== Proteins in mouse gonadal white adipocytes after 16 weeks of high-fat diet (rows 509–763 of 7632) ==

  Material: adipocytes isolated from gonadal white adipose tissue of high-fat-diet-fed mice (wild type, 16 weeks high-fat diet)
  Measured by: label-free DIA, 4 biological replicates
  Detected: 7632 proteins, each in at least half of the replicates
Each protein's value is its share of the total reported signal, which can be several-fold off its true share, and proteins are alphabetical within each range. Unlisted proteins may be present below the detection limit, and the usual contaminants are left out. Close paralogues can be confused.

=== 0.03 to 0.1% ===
Abcd2; Abhd12; Apoe; Atp6v0a1; Banf1; Bcat2; Cd9; Clic4; Dpysl2; Elob; Entpd2; Fus; H2-K1; Hp; Hsdl2; Itgb2; Lama2; Lyz2; Ncl; Ndufaf2; Ogdh.
Ppp2r1a; Prdx3; Prkcsh; Psme1; Rab2a; Rac2; Rpl14; Rplp0; Rps11; Tmed10; Tpd52; Ube2v2.

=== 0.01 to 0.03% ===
4931406C07Rik; Acad9; Acadvl; Acot7; Adh5; Adss1; Adss2; Agbl3; Aifm1; Alcam; Aldh1a7; Aldh1l1; Aldh9a1; Anp32b; Anpep; Ap2a2; Ap2b1; Ap2m1; Apoh; Aqp1; Arhgap1; Arhgdib; Arhgef26; Atp1a3; Atp2a2.
Atp2b4; Atp5mk; Atp6v0c; Atp6v0d1; Atp6v1g1; Basp1; Bgn; Blvra; C1qbp; Ca4; Cct2; Cct3; Cct4; Cct8; Cd47; Cd59a; Cdh13; Chmp4b; Chp1; Cisd1; Clybl; Cnpy2; Col5a3; Comt; Copa.
Coro1b; Cpt1a; Dcn; Ddt; Ddx39b; Ddx3x; Dgat1; Dhrs1; Dnpep; Dync1h1; Dynll2; Eef1b; Erlin2; Ermp1; Erp29; Erp44; Etfdh; Evl; Exog; F13a1; Fah; Fermt3; Flot1; G3bp1; Gabarapl2.
Ganab; Gda; Get3; Gm2a; Gnai1; Gnaq; Got2; Gpx4; Gusb; H6pd; Hibch; Hk3; Hm13; Hmga1; Hmox1; Hmox2; Hnrnpa1; Hnrnpc; Hnrnpf; Hnrnph1; Hpx; Hsd17b10; Hspb1; Hyou1; Idh3g.
Immt; Itga6; Itgb5; Ivd; Kctd12; Kras; Lamtor1; Lgmn; Lmnb1; Lpcat3; Lpgat1; Lrg1; Lrpap1; Ltc4s; Lum; Ly6c1; Macroh2a1; Map4; Mapk1; Marcks; Mccc1; Mest; Mfap5; Mlec; Mmd.
Mvp; Myh14; Naca; Naxe; Nceh1; Ndufa8; Ndufb11; Ndufs1; Ndufs5; Nedd4; Nedd8; Niban2; Nid2; Nsf; Oxct1; Pabpc1; Pcca; Pccb; Pcyox1; Pdcd6ip; Pdxk; Pgls; Phgdh; Pitpna; Pld3.
Plp2; Pnp; Ppa1; Ppp1r18; Ppp2ca; Prelp; Prkar2b; Prps2; Prxl2b; Psma1; Psme2; Ptges3; Ptma; Ptpa; Rhog; Rmdn2; Rpl13a; Rpl18a; Rpl23; Rpl23a; Rpl24; Rpl31; Rpl5; Rpl8; Rpl9.
Rpn2; Rps10; Rps15; Rps16; Rps27; Sacm1l; Samhd1; Scd1; Sec22b; Sec31a; Septin11; Septin7; Septin9; Serpina1b; Sfpq; Sgcd; Slc25a11; Slc25a20; Snx2; Snx3; Sorbs1; Sparc; Sri; Srsf2; Srsf6.
Ssr1; Steap4; Sts; Stt3a; Sub1; Syncrip; Timm13; Tln2; Tmed4; Tmed5; Tmt1a; Ttr; Tuba4a; Txndc12; Ube2l3; Ubqln1; Uqcrh; Usp5; Vapb; Vps35; Xdh; Ybx1.